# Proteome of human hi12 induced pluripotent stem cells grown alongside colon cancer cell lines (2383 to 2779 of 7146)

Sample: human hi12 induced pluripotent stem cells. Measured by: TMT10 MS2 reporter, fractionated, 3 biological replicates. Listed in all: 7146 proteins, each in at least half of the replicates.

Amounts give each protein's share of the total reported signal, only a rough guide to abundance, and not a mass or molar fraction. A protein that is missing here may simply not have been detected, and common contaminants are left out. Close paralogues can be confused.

Gene,Accession,Name,Amount (%)
EIF4E2,O60573,Eukaryotic translation initiation factor 4E type 2,0.012
STXBP1,P61764,Syntaxin-binding protein 1,0.012
NBAS,A2RRP1,NBAS subunit of NRZ tethering complex,0.012
FAM120A,Q9NZB2,Constitutive coactivator of PPAR-gamma-like protein 1,0.012
ZNF845/ZNF701,Q96IR2,Zinc finger protein 845,0.012
KDM5B,Q9UGL1,Lysine-specific demethylase 5B,0.012
SUMO2,P61956,Small ubiquitin-related modifier 2,0.012
RAB5A,P20339,Ras-related protein Rab-5A,0.012
FAM114A2,Q9NRY5,Protein FAM114A2,0.012
MAT2B,Q9NZL9,Methionine adenosyltransferase 2 subunit beta,0.012
POGLUT1,Q8NBL1,Protein O-glucosyltransferase 1,0.012
RAB2A,P61019,Ras-related protein Rab-2A,0.012
ROBO1,Q9Y6N7,Roundabout homolog 1,0.012
MRPL47,Q9HD33,Large ribosomal subunit protein uL29m,0.012
USP19,E7ESU0,Ubiquitin carboxyl-terminal hydrolase,0.012
RFC2,P35250,Replication factor C subunit 2,0.012
BCAP29,Q9UHQ4,B-cell receptor-associated protein 29,0.012
NPTN,Q9Y639,Neuroplastin,0.012
ACSS2,Q9NR19,"Acetyl-coenzyme A synthetase, cytoplasmic",0.012
GATM,P50440,"Glycine amidinotransferase, mitochondrial",0.012
UQCRC1,P31930,"Cytochrome b-c1 complex subunit 1, mitochondrial",0.012
PPIL1,Q9Y3C6,Peptidyl-prolyl cis-trans isomerase-like 1,0.012
NFRKB,Q6P4R8,Nuclear factor related to kappa-B-binding protein,0.012
MTPN,P58546,Myotrophin,0.012
CLIC1,O00299,Chloride intracellular channel protein 1,0.012
OCRL,Q01968,Inositol polyphosphate 5-phosphatase OCRL,0.012
RAB3B,P20337,Ras-related protein Rab-3B,0.012
PPP3CA,Q08209,Protein phosphatase 3 catalytic subunit alpha,0.012
RBM7,Q9Y580,RNA-binding protein 7,0.012
SV2A,Q7L0J3,Synaptic vesicle glycoprotein 2A,0.012
FAM83H,Q6ZRV2,Protein FAM83H,0.012
LMCD1,Q9NZU5,LIM and cysteine-rich domains protein 1,0.012
ARHGEF40,Q8TER5,Rho guanine nucleotide exchange factor 40,0.012
VPS4A,Q9UN37,Vacuolar protein sorting-associated protein 4A,0.012
APLP2,Q06481,Amyloid beta precursor like protein 2,0.012
TM9SF3,Q9HD45,Transmembrane 9 superfamily member 3,0.012
RNF31,Q96EP0,E3 ubiquitin-protein ligase RNF31,0.012
SRCAP,Q6ZRS2,Helicase SRCAP,0.012
BRIX1,Q8TDN6,Ribosome biogenesis protein BRX1 homolog,0.012
KDM2A,Q9Y2K7,Lysine-specific demethylase 2A,0.012
ABCD3,P28288,ATP-binding cassette sub-family D member 3,0.012
RIPK1,Q13546,Receptor-interacting serine/threonine-protein kinase 1,0.012
DNAJB14,Q8TBM8,DnaJ homolog subfamily B member 14,0.012
RBBP5,Q15291,Retinoblastoma-binding protein 5,0.012
DAPK1,P53355,Death-associated protein kinase 1,0.012
TTF1,Q15361,Transcription termination factor 1,0.012
GPATCH1,Q9BRR8,G patch domain-containing protein 1,0.012
VAT1,Q99536,Synaptic vesicle membrane protein VAT-1 homolog,0.012
RAB14,P61106,Ras-related protein Rab-14,0.012
ABLIM1,O14639,Actin-binding LIM protein 1,0.012
MAP2K2,P36507,Dual specificity mitogen-activated protein kinase kinase 2,0.012
MRPS31,Q92665,Small ribosomal subunit protein mS31,0.012
NDUFS2,O75306,"NADH dehydrogenase [ubiquinone] iron-sulfur protein 2, mitochondrial",0.012
SNF8,Q96H20,Vacuolar-sorting protein SNF8,0.012
TLK1,Q9UKI8,Serine/threonine-protein kinase tousled-like 1,0.011
AURKB,Q96GD4,Aurora kinase B,0.011
ATP5F1E/ATP5F1EP2,P56381,"ATP synthase F(1) complex subunit epsilon, mitochondrial",0.011
PPIH,O43447,Peptidyl-prolyl cis-trans isomerase H,0.011
FASTKD2,Q9NYY8,"FAST kinase domain-containing protein 2, mitochondrial",0.011
METTL3,Q86U44,N(6)-adenosine-methyltransferase catalytic subunit METTL3,0.011
CDH3,P22223,Cadherin-3,0.011
SINHCAF,Q9NP50,SIN3-HDAC complex-associated factor,0.011
RSRC2,Q7L4I2,Arginine/serine-rich coiled-coil protein 2,0.011
GMPR2,Q9P2T1,GMP reductase 2,0.011
ECHS1,P30084,"Enoyl-CoA hydratase, mitochondrial",0.011
ENO2,P09104,Gamma-enolase,0.011
UBA3,Q8TBC4,NEDD8-activating enzyme E1 catalytic subunit,0.011
GLDC,P23378,"Glycine dehydrogenase (decarboxylating), mitochondrial",0.011
OXSR1,O95747,Serine/threonine-protein kinase OSR1,0.011
ABCC1,P33527,Multidrug resistance-associated protein 1,0.011
GMFB,P60983,Glia maturation factor beta,0.011
MARK3,P27448,MAP/microtubule affinity-regulating kinase 3,0.011
MYO1D,O94832,Unconventional myosin-Id,0.011
EDRF1,Q3B7T1,Erythroid differentiation-related factor 1,0.011
GPRIN1,Q7Z2K8,G protein-regulated inducer of neurite outgrowth 1,0.011
GPT2,Q8TD30,Alanine aminotransferase 2,0.011
ERO1A,Q96HE7,ERO1-like protein alpha,0.011
APMAP,Q9HDC9,Adipocyte plasma membrane-associated protein,0.011
WASHC4,Q2M389,WASH complex subunit 4,0.011
TAF1/TAF1L,P21675,Transcription initiation factor TFIID subunit 1,0.011
MICALL1,Q8N3F8,MICAL-like protein 1,0.011
BRD7,Q9NPI1,Bromodomain-containing protein 7,0.011
MYG1,Q9HB07,MYG1 exonuclease,0.011
RBM47,A0AV96,RNA-binding protein 47,0.011
USP25,Q9UHP3,Ubiquitin carboxyl-terminal hydrolase 25,0.011
NCSTN,Q92542,Nicastrin,0.011
RAC1,P63000,Ras-related C3 botulinum toxin substrate 1,0.011
CAPG,P40121,Macrophage-capping protein,0.011
THNSL1,Q8IYQ7,Threonine synthase-like 1,0.011
SPDL1,Q96EA4,Protein Spindly,0.011
NMD3,Q96D46,60S ribosomal export protein NMD3,0.011
METTL2A,Q96IZ6,tRNA N(3)-cytidine methyltransferase METTL2A,0.011
ESPL1,Q14674,Separin,0.011
SPINT1,O43278,Kunitz-type protease inhibitor 1,0.011
PARG,Q86W56,Poly(ADP-ribose) glycohydrolase,0.011
RB1,P06400,Retinoblastoma-associated protein,0.011
PYCR1,P32322,"Pyrroline-5-carboxylate reductase 1, mitochondrial",0.011
CDC123,O75794,Translation initiation factor eIF2 assembly protein,0.011
UCHL3,P15374,Ubiquitin carboxyl-terminal hydrolase isozyme L3,0.011
SMNDC1,O75940,Survival of motor neuron-related-splicing factor 30,0.011
PAPOLG,Q9BWT3,Poly(A) polymerase gamma,0.011
NUDT5,Q9UKK9,ADP-sugar pyrophosphatase,0.011
MMUT,P22033,"Methylmalonyl-CoA mutase, mitochondrial",0.011
TBC1D5,Q92609,TBC1 domain family member 5,0.011
LEMD2,Q8NC56,LEM domain-containing protein 2,0.011
NIT1,Q86X76,Deaminated glutathione amidase,0.011
PPM1A,P35813,Protein phosphatase 1A,0.011
NEDD1,Q8NHV4,Protein NEDD1,0.011
FIP1L1,A0A0B4J203,,0.011
CAMKV,Q8NCB2,CaM kinase-like vesicle-associated protein,0.011
APRT,P07741,Adenine phosphoribosyltransferase,0.011
PFDN5,Q99471,Prefoldin subunit 5,0.011
ATG14,Q6ZNE5,Beclin 1-associated autophagy-related key regulator,0.011
MAP2K3,P46734,Dual specificity mitogen-activated protein kinase kinase 3,0.011
SLC4A7,Q9Y6M7,Sodium bicarbonate cotransporter 3,0.011
IMPA2,O14732,Inositol monophosphatase 2,0.011
RPRD1B,Q9NQG5,Regulation of nuclear pre-mRNA domain-containing protein 1B,0.011
PIKFYVE,Q9Y2I7,1-phosphatidylinositol 3-phosphate 5-kinase,0.011
HM13,Q8TCT9,Signal peptide peptidase,0.011
SLC38A10,Q9HBR0,Solute carrier family 38 member 10,0.011
MIA2,Q96PC5,Melanoma inhibitory activity protein 2,0.011
NAPA,P54920,Alpha-soluble NSF attachment protein,0.011
SH3GLB2,Q9NR46,Endophilin-B2,0.011
ANKS1A,Q92625,Ankyrin repeat and SAM domain-containing protein 1A,0.011
ASPH,Q12797,Aspartyl/asparaginyl beta-hydroxylase,0.011
SELENOH,Q8IZQ5,Selenoprotein H,0.011
RPL9,P32969,Large ribosomal subunit protein uL6,0.011
SNRPB2,P08579,U2 small nuclear ribonucleoprotein B'',0.011
ME2,P23368,"NAD-dependent malic enzyme, mitochondrial",0.011
MCCC2,Q9HCC0,"Methylcrotonoyl-CoA carboxylase beta chain, mitochondrial",0.011
AGTPBP1,Q9UPW5,Cytosolic carboxypeptidase 1,0.011
ICE2,Q659A1,Little elongation complex subunit 2,0.011
TRNT1,Q96Q11,"CCA tRNA nucleotidyltransferase 1, mitochondrial",0.011
TUBGCP2,Q9BSJ2,Gamma-tubulin complex component 2,0.011
VTA1,Q9NP79,Vacuolar protein sorting-associated protein VTA1 homolog,0.011
CCNA2,P20248,Cyclin-A2,0.011
RAB21,Q9UL25,Ras-related protein Rab-21,0.011
KAT7,O95251,Histone acetyltransferase KAT7,0.011
EXT2,Q93063,Exostosin-2,0.011
TYMS,P04818,Thymidylate synthase,0.011
EXOC7,Q9UPT5,Exocyst complex component 7,0.011
BANF1,O75531,Barrier-to-autointegration factor,0.011
CHTOP,Q9Y3Y2,Chromatin target of PRMT1 protein,0.011
PDCD10,Q9BUL8,Programmed cell death protein 10,0.011
CNPY2,F8VXJ7,Canopy FGF signaling regulator 2,0.011
LSM12,Q3MHD2,Protein LSM12,0.011
RAD21,O60216,Double-strand-break repair protein rad21 homolog,0.011
PIP4K2C,Q8TBX8,Phosphatidylinositol 5-phosphate 4-kinase type-2 gamma,0.011
MRPL11,Q9Y3B7,Large ribosomal subunit protein uL11m,0.011
PMVK,Q15126,Phosphomevalonate kinase,0.011
BAG2,O95816,BAG family molecular chaperone regulator 2,0.011
POLD2,P49005,DNA polymerase delta subunit 2,0.011
HOOK3,Q86VS8,Protein Hook homolog 3,0.011
FDX1,P10109,"Adrenodoxin, mitochondrial",0.011
BCAS2,O75934,Pre-mRNA-splicing factor SPF27,0.011
INPP5F,Q9Y2H2,Phosphatidylinositide phosphatase SAC2,0.011
UBXN4,Q92575,UBX domain-containing protein 4,0.011
SLC38A1,Q9H2H9,Sodium-coupled neutral amino acid symporter 1,0.011
TCEAL3/TCEAL6,Q969E4,Transcription elongation factor A protein-like 3,0.011
CSTF1,Q05048,Cleavage stimulation factor subunit 1,0.011
GRPEL1,Q9HAV7,"GrpE protein homolog 1, mitochondrial",0.011
AK3,Q9UIJ7,"GTP:AMP phosphotransferase AK3, mitochondrial",0.011
MOCS1,Q9NZB8,Molybdenum cofactor biosynthesis protein 1,0.011
M0QYT0,M0QYT0,RRM domain-containing protein,0.011
PARP2,Q9UGN5,Poly [ADP-ribose] polymerase 2,0.011
PSMB3,P49720,Proteasome subunit beta type-3,0.011
PPIE,Q9UNP9,Peptidyl-prolyl cis-trans isomerase E,0.011
DIS3L2,Q8IYB7,DIS3-like exonuclease 2,0.011
HPF1,Q9NWY4,Histone PARylation factor 1,0.011
RAB35,Q15286,Ras-related protein Rab-35,0.011
CEP135,Q66GS9,Centrosomal protein of 135 kDa,0.011
GABPB1,Q06547,GA-binding protein subunit beta-1,0.011
ACTR1A,P61163,Alpha-centractin,0.011
EEF2K,O00418,Eukaryotic elongation factor 2 kinase,0.011
ARPC4,P59998,Actin-related protein 2/3 complex subunit 4,0.011
WBP2,Q969T9,WW domain-binding protein 2,0.011
PHACTR4,Q8IZ21,Phosphatase and actin regulator 4,0.011
DHCR7,Q9UBM7,7-dehydrocholesterol reductase,0.011
ZZEF1,O43149,Zinc finger ZZ-type and EF-hand domain-containing protein 1,0.011
ACADVL,P49748,"Very long-chain specific acyl-CoA dehydrogenase, mitochondrial",0.011
GADD45GIP1,Q8TAE8,Large ribosomal subunit protein mL64,0.011
TBK1,Q9UHD2,Serine/threonine-protein kinase TBK1,0.011
TM9SF1,O15321,Transmembrane 9 superfamily member 1,0.011
CRYBG3,Q68DQ2,Very large A-kinase anchor protein,0.011
BRD1,O95696,Bromodomain-containing protein 1,0.011
INTS11,Q5TA45,Integrator complex subunit 11,0.011
GINS1,Q14691,DNA replication complex GINS protein PSF1,0.011
CWF19L1,Q69YN2,CWF19-like protein 1,0.011
PRKAR2B,P31323,cAMP-dependent protein kinase type II-beta regulatory subunit,0.011
OBSL1,O75147,Obscurin-like protein 1,0.011
TKFC,Q3LXA3,Triokinase/FMN cyclase,0.011
NOB1,Q9ULX3,RNA-binding protein NOB1,0.011
RBCK1,Q9BYM8,RanBP-type and C3HC4-type zinc finger-containing protein 1,0.011
SLC7A3,Q8WY07,Cationic amino acid transporter 3,0.011
EIF6,P56537,Eukaryotic translation initiation factor 6,0.011
RANBP3,Q9H6Z4,Ran-binding protein 3,0.011
PELP1,Q8IZL8,"Proline-, glutamic acid- and leucine-rich protein 1",0.011
STAT5A,P42229,Signal transducer and activator of transcription 5A,0.011
CCDC12,Q8WUD4,Coiled-coil domain-containing protein 12,0.011
PPP1R18,Q6NYC8,Phostensin,0.011
ACTR5,Q9H9F9,Actin-related protein 5,0.011
CYB5B,H3BUX2,Cytochrome b5 type B,0.011
MANF,P55145,Mesencephalic astrocyte-derived neurotrophic factor,0.011
ARFGEF3,Q5TH69,Brefeldin A-inhibited guanine nucleotide-exchange protein 3,0.011
WDR36,Q8NI36,WD repeat-containing protein 36,0.011
PFDN6,O15212,Prefoldin subunit 6,0.011
SMAP1,Q8IYB5,Stromal membrane-associated protein 1,0.011
WDR62,O43379,WD repeat-containing protein 62,0.011
PAK1IP1,Q9NWT1,p21-activated protein kinase-interacting protein 1,0.011
GTF2E2,P29084,Transcription initiation factor IIE subunit beta,0.011
CCDC25,Q86WR0,Coiled-coil domain-containing protein 25,0.011
MRPL17,Q9NRX2,Large ribosomal subunit protein bL17m,0.011
PIP4K2B,P78356,Phosphatidylinositol 5-phosphate 4-kinase type-2 beta,0.011
PFN2,C9J0J7,Profilin,0.011
NDUFS3,O75489,"NADH dehydrogenase [ubiquinone] iron-sulfur protein 3, mitochondrial",0.011
RARS2,Q5T160,"Probable arginine--tRNA ligase, mitochondrial",0.011
RHOC,P08134,Rho-related GTP-binding protein RhoC,0.011
PLEKHA7,Q6IQ23,Pleckstrin homology domain-containing family A member 7,0.011
CHERP,Q8IWX8,Calcium homeostasis endoplasmic reticulum protein,0.011
COX6C,P09669,Cytochrome c oxidase subunit 6C,0.011
PLD3,Q8IV08,5'-3' exonuclease PLD3,0.011
ZNF687,Q8N1G0,Zinc finger protein 687,0.011
DNAAF5,Q86Y56,Dynein axonemal assembly factor 5,0.011
ZGPAT,Q8N5A5,Zinc finger CCCH-type with G patch domain-containing protein,0.011
QRSL1,Q9H0R6,"Glutamyl-tRNA(Gln) amidotransferase subunit A, mitochondrial",0.011
EVPL,Q92817,Envoplakin,0.011
PALM3,A6NDB9,Paralemmin-3,0.011
RTKN,Q9BST9,Rhotekin,0.011
URI1,O94763,Unconventional prefoldin RPB5 interactor 1,0.011
NDUFB5,O43674,"NADH dehydrogenase [ubiquinone] 1 beta subcomplex subunit 5, mitochondrial",0.011
NUMB,P49757,Protein numb homolog,0.011
VPS33A,Q96AX1,Vacuolar protein sorting-associated protein 33A,0.011
CPPED1,Q9BRF8,Serine/threonine-protein phosphatase CPPED1,0.011
RAP1B/RAP1BL,P61224,Ras-related protein Rap-1b,0.011
HDAC1,Q13547,Histone deacetylase 1,0.011
MRPL38,Q96DV4,Large ribosomal subunit protein mL38,0.011
PTK2,Q05397,Focal adhesion kinase 1,0.011
CDKAL1,Q5VV42,Threonylcarbamoyladenosine tRNA methylthiotransferase,0.011
KDM5C,P41229,Lysine-specific demethylase 5C,0.011
ATP1A3,P13637,Sodium/potassium-transporting ATPase subunit alpha-3,0.011
NCOR1,O75376,Nuclear receptor corepressor 1,0.011
NUP35,Q8NFH5,Nucleoporin NUP35,0.011
EXOSC7,Q15024,Exosome complex component RRP42,0.011
AFF4,Q9UHB7,AF4/FMR2 family member 4,0.011
GLMN,Q92990,Glomulin,0.011
COG2,Q14746,Conserved oligomeric Golgi complex subunit 2,0.011
POFUT2,Q9Y2G5,GDP-fucose protein O-fucosyltransferase 2,0.011
IQSEC1,Q6DN90,IQ motif and SEC7 domain-containing protein 1,0.011
NOTCH2,Q04721,Neurogenic locus notch homolog protein 2,0.011
CBX1,P83916,Chromobox protein homolog 1,0.011
GTF2E1,P29083,General transcription factor IIE subunit 1,0.011
ZNF512,Q96ME7,Zinc finger protein 512,0.011
DAG1,Q14118,Dystroglycan 1,0.01
GSS,P48637,Glutathione synthetase,0.01
LIN7C,Q9NUP9,Protein lin-7 homolog C,0.01
REXO4,Q9GZR2,RNA exonuclease 4,0.01
MRPS25,P82663,Small ribosomal subunit protein mS25,0.01
MAP2K1,Q02750,Dual specificity mitogen-activated protein kinase kinase 1,0.01
USP1,O94782,Ubiquitin carboxyl-terminal hydrolase 1,0.01
ELP3,Q9H9T3,Elongator complex protein 3,0.01
NAA10,P41227,N-alpha-acetyltransferase 10,0.01
NOL7,Q9UMY1,U3 small nucleolar RNA-associated protein NOL7,0.01
ORC6,Q9Y5N6,Origin recognition complex subunit 6,0.01
CD276,Q5ZPR3,CD276 antigen,0.01
PIN1,Q13526,Peptidyl-prolyl cis-trans isomerase NIMA-interacting 1,0.01
MRI1,Q9BV20,Methylthioribose-1-phosphate isomerase,0.01
AP2A2,O94973,AP-2 complex subunit alpha-2,0.01
CCDC9,Q9Y3X0,Coiled-coil domain-containing protein 9,0.01
HEBP1,Q9NRV9,Heme-binding protein 1,0.01
SNX9,Q9Y5X1,Sorting nexin-9,0.01
SYF2,O95926,Pre-mRNA-splicing factor SYF2,0.01
ARPC5,O15511,Actin-related protein 2/3 complex subunit 5,0.01
CSNK2A2,P19784,Casein kinase II subunit alpha',0.01
ATP6V1E1/ATP6V1E2,P36543,V-type proton ATPase subunit E 1,0.01
ARVCF,O00192,Splicing regulator ARVCF,0.01
KLC4,Q9NSK0,Kinesin light chain 4,0.01
SKA1,Q96BD8,SKA complex subunit 1,0.01
ILVBL,A1L0T0,2-hydroxyacyl-CoA lyase 2,0.01
GATD3,P0DPI2,"Glutamine amidotransferase-like class 1 domain-containing protein 3, mitochondrial",0.01
SUCLG2,Q96I99,"Succinate--CoA ligase [GDP-forming] subunit beta, mitochondrial",0.01
GINS3,Q9BRX5,DNA replication complex GINS protein PSF3,0.01
THOC7,Q6I9Y2,THO complex subunit 7,0.01
NCK2,O43639,Cytoplasmic protein NCK2,0.01
KIDINS220,Q9ULH0,Kinase D-interacting substrate of 220 kDa,0.01
ILF2,Q12905,Interleukin enhancer-binding factor 2,0.01
RFC3,P40938,Replication factor C subunit 3,0.01
SMARCD2,Q92925,SWI/SNF-related matrix-associated actin-dependent regulator of chromatin subfamily D member 2,0.01
CACTIN,Q8WUQ7,Splicing factor Cactin,0.01
RALBP1,Q15311,RalA-binding protein 1,0.01
TFG,Q92734,Protein TFG,0.01
GPX1,P07203,Glutathione peroxidase 1,0.01
BTBD2,Q9BX70,BTB/POZ domain-containing protein 2,0.01
HLA-C,P10321,"HLA class I histocompatibility antigen, C alpha chain",0.01
PSMA5,P28066,Proteasome subunit alpha type-5,0.01
NAE1,Q13564,NEDD8-activating enzyme E1 regulatory subunit,0.01
UBE2C,O00762,Ubiquitin-conjugating enzyme E2 C,0.01
IPO11,Q9UI26,Importin-11,0.01
EMD,P50402,Emerin,0.01
CHMP5,Q9NZZ3,Charged multivesicular body protein 5,0.01
CHMP7,Q8WUX9,Charged multivesicular body protein 7,0.01
STX4,Q12846,Syntaxin-4,0.01
RNF5,Q99942,E3 ubiquitin-protein ligase RNF5,0.01
PPP4R1,Q8TF05,Serine/threonine-protein phosphatase 4 regulatory subunit 1,0.01
STAU2,Q9NUL3,Double-stranded RNA-binding protein Staufen homolog 2,0.01
FCF1,Q9Y324,rRNA-processing protein FCF1 homolog,0.01
PHF14,O94880,PHD finger protein 14,0.01
DNAAF10,Q96MX6,Dynein axonemal assembly factor 10,0.01
COG6,Q9Y2V7,Conserved oligomeric Golgi complex subunit 6,0.01
LTV1,Q96GA3,Protein LTV1 homolog,0.01
PLEKHG3,A1L390,Pleckstrin homology domain-containing family G member 3,0.01
PSMB6,P28072,Proteasome subunit beta type-6,0.01
PTGR1,Q14914,Prostaglandin reductase 1,0.01
ITGA3,P26006,Integrin alpha-3,0.01
HMBS,P08397,Porphobilinogen deaminase,0.01
NHSL1,Q5SYE7,NHS-like protein 1,0.01
BRD2,P25440,Bromodomain-containing protein 2,0.01
AMFR,Q9UKV5,E3 ubiquitin-protein ligase AMFR,0.01
CCDC137,Q6PK04,Coiled-coil domain-containing protein 137,0.01
CARS2,Q9HA77,"Probable cysteine--tRNA ligase, mitochondrial",0.01
BRD3,Q15059,Bromodomain-containing protein 3,0.01
PPA2,Q9H2U2,"Inorganic pyrophosphatase 2, mitochondrial",0.01
UCHL5,Q9Y5K5,Ubiquitin carboxyl-terminal hydrolase isozyme L5,0.01
BAG5,Q9UL15,BAG family molecular chaperone regulator 5,0.01
HGH1,Q9BTY7,Protein HGH1 homolog,0.01
CORO2A,Q92828,Coronin-2A,0.01
NAV2,Q8IVL1,Neuron navigator 2,0.01
TIMELESS,Q9UNS1,Protein timeless homolog,0.01
BICD1,Q96G01,Protein bicaudal D homolog 1,0.01
RBMS2,Q15434,"RNA-binding motif, single-stranded-interacting protein 2",0.01
NPAT,Q14207,Protein NPAT,0.01
GAN,Q9H2C0,Gigaxonin,0.01
CSNK1A1/CSNK1A1L,P48729,Casein kinase I isoform alpha,0.01
NCAPH2,Q6IBW4,Condensin-2 complex subunit H2,0.01
FIBP,O43427,Acidic fibroblast growth factor intracellular-binding protein,0.01
USP22,Q9UPT9,Ubiquitin carboxyl-terminal hydrolase 22,0.01
APOL2,Q9BQE5,Apolipoprotein L2,0.01
IFT81,Q8WYA0,Intraflagellar transport protein 81 homolog,0.01
NOP9,Q86U38,Nucleolar protein 9,0.01
TMED7,Q9Y3B3,Transmembrane emp24 domain-containing protein 7,0.01
TIMMDC1,Q9NPL8,"Complex I assembly factor TIMMDC1, mitochondrial",0.01
TMX2,Q9Y320,Thioredoxin-related transmembrane protein 2,0.01
BLVRA,P53004,Biliverdin reductase A,0.01
GLA,P06280,Alpha-galactosidase A,0.01
COL6A1,P12109,Collagen alpha-1(VI) chain,0.01
SLC25A1,P53007,"Tricarboxylate transport protein, mitochondrial",0.01
UBXN1,Q04323,UBX domain-containing protein 1,0.01
TDRD3,Q9H7E2,Tudor domain-containing protein 3,0.01
EIF2D,P41214,Eukaryotic translation initiation factor 2D,0.01
STRN3,Q13033,Striatin-3,0.01
SCYL2,Q6P3W7,SCY1-like protein 2,0.01
IRF2BP1,Q8IU81,Interferon regulatory factor 2-binding protein 1,0.01
CAMK2G,Q13555,Calcium/calmodulin-dependent protein kinase type II subunit gamma,0.01
PLOD1,Q02809,"Procollagen-lysine,2-oxoglutarate 5-dioxygenase 1",0.01
RAB18,Q9NP72,Ras-related protein Rab-18,0.01
GOLGA7,Q7Z5G4,Golgin subfamily A member 7,0.01
FDXR,P22570,"NADPH:adrenodoxin oxidoreductase, mitochondrial",0.01
ANKRD50,Q9ULJ7,Ankyrin repeat domain-containing protein 50,0.01
RASA3,Q14644,Ras GTPase-activating protein 3,0.01
CEP192,Q8TEP8,Centrosomal protein of 192 kDa,0.01
CFAP298,P57076,Cilia- and flagella-associated protein 298,0.01
ARL8A,Q96BM9,ADP-ribosylation factor-like protein 8A,0.01
ASMTL,O95671,Probable bifunctional dTTP/UTP pyrophosphatase/methyltransferase protein,0.01
POLRMT,O00411,"DNA-directed RNA polymerase, mitochondrial",0.01
COPE,O14579,Coatomer subunit epsilon,0.01
HIP1R,O75146,Huntingtin-interacting protein 1-related protein,0.01
GGA2,Q9UJY4,ADP-ribosylation factor-binding protein GGA2,0.01
RSBN1L,Q6PCB5,Lysine-specific demethylase RSBN1L,0.01
SLIRP,Q9GZT3,"SRA stem-loop-interacting RNA-binding protein, mitochondrial",0.01
HACD3,Q9P035,Very-long-chain (3R)-3-hydroxyacyl-CoA dehydratase 3,0.0099
SNRPC,P09234,U1 small nuclear ribonucleoprotein C,0.0099
OTULIN,Q96BN8,Ubiquitin thioesterase otulin,0.0099
AAK1,Q2M2I8,AP2-associated protein kinase 1,0.0099
TSG101,Q99816,Tumor susceptibility gene 101 protein,0.0099
HSD17B7,P56937,3-keto-steroid reductase/17-beta-hydroxysteroid dehydrogenase 7,0.0099
TUT7,Q5VYS8,Terminal uridylyltransferase 7,0.0099
DCUN1D5,Q9BTE7,DCN1-like protein 5,0.0099
ERP44,Q9BS26,Endoplasmic reticulum resident protein 44,0.0099
ADD3,Q9UEY8,Gamma-adducin,0.0099
UBLCP1,Q8WVY7,Ubiquitin-like domain-containing CTD phosphatase 1,0.0099
NMRAL1,Q9HBL8,NmrA-like family domain-containing protein 1,0.0099
CABIN1,Q9Y6J0,Calcineurin-binding protein cabin-1,0.0099
HMGN4,O00479,High mobility group nucleosome-binding domain-containing protein 4,0.0099
HMGCL,P35914,"Hydroxymethylglutaryl-CoA lyase, mitochondrial",0.0099
ECI2,O75521,Enoyl-CoA delta isomerase 2,0.0099
MTX1,Q13505,Metaxin-1,0.0099
EXOSC6,Q5RKV6,Exosome complex component MTR3,0.0098
DNAJC17,Q9NVM6,DnaJ homolog subfamily C member 17,0.0098
PYGM,P11217,"Glycogen phosphorylase, muscle form",0.0098
KIF3B,O15066,Kinesin-like protein KIF3B,0.0098
ACBD3,Q9H3P7,Golgi resident protein GCP60,0.0098
CHMP4B,Q9H444,Charged multivesicular body protein 4b,0.0098
DBNL,Q9UJU6,Drebrin-like protein,0.0098
GOLGA1,Q92805,Golgin subfamily A member 1,0.0098
INTS9,Q9NV88,Integrator complex subunit 9,0.0098
RAD18,Q9NS91,E3 ubiquitin-protein ligase RAD18,0.0098
KPNA6,O60684,Importin subunit alpha-7,0.0098
RPL22,P35268,Large ribosomal subunit protein eL22,0.0098